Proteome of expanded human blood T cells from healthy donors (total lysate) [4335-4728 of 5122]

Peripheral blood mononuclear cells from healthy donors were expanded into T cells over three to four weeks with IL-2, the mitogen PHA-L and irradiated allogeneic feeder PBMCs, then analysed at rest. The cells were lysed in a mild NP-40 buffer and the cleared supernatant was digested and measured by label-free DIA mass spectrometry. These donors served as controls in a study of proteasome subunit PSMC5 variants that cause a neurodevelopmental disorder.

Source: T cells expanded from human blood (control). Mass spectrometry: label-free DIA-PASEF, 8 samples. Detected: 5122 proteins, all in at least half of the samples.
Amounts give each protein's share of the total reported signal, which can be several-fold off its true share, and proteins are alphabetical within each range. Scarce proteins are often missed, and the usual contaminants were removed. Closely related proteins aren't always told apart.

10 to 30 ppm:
ADPRH
AFTPH
AGPAT2
ANKRD52
AP4B1
AP4E1
APCS
APOA2
APOBEC3B
APOE
APOOL
ARB2A
ARFIP2
ARG1
ARID4B
ARMC10
ATG13
ATG4B
ATG5
ATPAF2
ATRX
ATXN1
BAG1
BAZ2A
BCKDK
BHLHE40
BIRC3
BLTP3B
BRAP
BRD1
BRD8
BRMS1
C1D
C1GALT1
C1orf174
C1QB
C1QC
C2CD2L
CA2
CACTIN
CAMK1
CARNMT1
CBLB
CCDC127
CCDC137
CCDC88C
CCNB1
CCP110
CD109
CD151
CD200R1
CD69
CDC45
CELA3B
CEP170
CEP250
CHD1
CHRAC1
CKS2
CLCC1
CLN5
COIL
COMMD1
COMTD1
CORO2A
COX15
COX17
CPD
CPSF4
CRTC3
CTU1
CWC27
CYB5R4
DDHD2
DDX19B
DDX28
DDX55
DHX33
DMAC2L
DNAJB14
DNAJC21
DNTTIP2
DPP8
DSN1
DTNBP1
ECI2
EIF4E3
EIF4ENIF1
ELOA
ELP6
EMSY
EPN1
ERAL1
ERCC2
ERCC5
ERCC6L
ERLIN1
ERN1
EVI2B
EXOG
EXOSC3
EYA3
FAM120B
FAM98A
FARS2
FBXO3
FBXO4
FHL3
FNBP4
FRMD8
GATB
GBP7
GCA
GCC1
GCFC2
GCH1
GGA2
GGPS1
GIGYF1
GIMAP2
GLIPR1
GNG2
GOLGA8O/GOLGA8N/GOLGA8Q
GOLIM4
GPALPP1
GPATCH8
GPR180
GRAMD4
GRN
GSTM3
GTF2H3
GTF2H4
GTSE1
HACD2
HAUS4
HCFC2
HDDC3
HEATR6
HERC1
HERPUD2
HIP1
HLA-DMA
HMCES
HRAS
IKZF3
IKZF4
IL17RB
IL18R1
INTS2
INTS4
IPO13
IPO8
IRF2BP1
ITGB1BP1
ITM2A
JAML
KAT8
KATNA1
KBTBD4
KCNA3
KCTD10
KHDC4
KIFAP3
KLF13
KLRK1
KRIT1
LARP4
LAT
LDAH
LENG8
LMBRD2
LPCAT2
LRRC57
LRRC58
LRWD1
LSG1
LST1
LTV1
LY75
LYZ
MAN1B1
MAP1A
MAP2K7
MAP3K5
MAP4K4
MAST4
MBD3
MBLAC2
MCTP2
MCUR1
MDC1
MDN1
MED14
MED22
MED24
MEN1
METTL2B
MFF
MFHAS1
MIDEAS
MINK1
MLLT1
MNAT1
MOSPD2
MPC2
MRGBP
MRPL20
MRPL32
MRPL55
MRPS33
MSRB2
MTRR
MX2
MYL6B
N4BP2
NAGLU
NCAM1
NCAPD3
NCF2
NCOA2
NCOA7
NDUFA11
NFKBIE
NKAP
NMD3
NOA1
NOC4L
NOL9
NOP9
NSD2
NSMAF
NSMCE2
NSRP1
NUBP2
NUDT19
NUMB
NUP43
NVL
OAS1
ORC4
OS9
OSBPL11
OVCA2
P3H1
PAFAH2
PARVB
PCM1
PEX19
PHACTR2
PHIP
PIH1D1
PLA2G15
PLA2G4A
PLK1
PLOD3
POLD2
POLR1E
POLR1F
POLR2M
POM121C
POP4
PPP4R3B
PRKCI
PSMD10
PTGR3
PTPMT1
PTPN12
PTPN18
PTRH1
RAD17
RALGAPA1
RAMAC
RANGRF
RAP2C
RAPGEF6
RASA1
RBM6
RBMS1
RCL1
RELCH
RELL1
REXO4
RFLNB
RHOT1
RNF114
RPAP1
RPF1
RPTOR
RSBN1
RSF1
RYBP
SAP30
SARM1
SCRN3
SDE2
SFN
SFXN2
SIAE
SIRT3
SLA2
SLAMF7
SLC12A4
SLC25A19
SLC25A32
SLC30A9
SLC35E1
SLC37A4
SLC38A10
SLC38A7
SLC39A11
SLC6A6
SMAD2
SNAP47
SNX20
SP1
SP2
SPATA13
SPC25
SPEN
SPRYD7
SRGN
SSBP4
STAM
SULT1A3/SULT1A4
SYNJ2BP
TAB2
TAF4
TAF6
TAF6L
TAX1BP1
TBC1D1
TBC1D13
TBC1D22A
TBC1D22B
TENT4B
TESC
TFE3
TGFBRAP1
THAP11
TJAP1
TMA16
TMBIM6
TMEM120A
TMEM201
TMEM209
TMEM223
TMEM263
TMEM59
TNFAIP8L2
TNFRSF4
TNFSF10
TNFSF8
TNPO2
TNRC6B
TOP3A
TRAT1
TREX1
TRIP6
TSEN54
TUBB3
TYW3
UBASH3B
UBE2C
UBE2F
UBE2G1
UBL7
UFSP2
UNK
UQCC1
URB2
USP13
UTP20
UTP6
UVRAG
VARS2
VKORC1L1
VPS13A
WDR13
WDR91
WWP2
YRDC
ZC3H7A
ZFP36L2
ZNF330
ZNF384
ZNF428
ZNF687
ZNF706
ZNF787
ZNF800
ZNG1F/ZNG1C/ZNG1E/…
ZNHIT2
ZWILCH
ZWINT